== Vitis vinifera VIT_17s0000g09870 MI domain-containing protein ==

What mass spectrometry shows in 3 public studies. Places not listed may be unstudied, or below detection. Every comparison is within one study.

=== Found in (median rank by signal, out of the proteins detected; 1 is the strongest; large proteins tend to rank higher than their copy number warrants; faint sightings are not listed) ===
* berry skin  rank 350 of 1000 (1 study)
* berry skin (Vitis vinifera with Vitis labrusca)  rank 360 of 820 (1 study)
* berry skin (Vitis vinifera with Vitis berlandieri with Vitis riparia)  rank 480 of 1000 (1 study)
* young leaf (Vitis vinifera with Grapevine red blotch virus)  rank 1200 of 2400 (1 study)
* young leaf  rank 1300 of 2400 (1 study)
* leaf petiole (Vitis vinifera with Grapevine red blotch virus)  rank 1800 of 4000 (1 study)
* leaf (Vitis vinifera with Grapevine red blotch virus)  rank 1600 of 3000 (1 study)
* leaf  rank 1600 of 2900 (1 study)
* leaf petiole  rank 1900 of 3900 (1 study)

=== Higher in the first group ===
* veraison vs pre-veraison [berry mesocarp of Niagara Rosada grapevine]: 2.5× (n=3)
* post-veraison vs pre-veraison [berry mesocarp of Niagara Rosada grapevine]: 2.5× (n=3)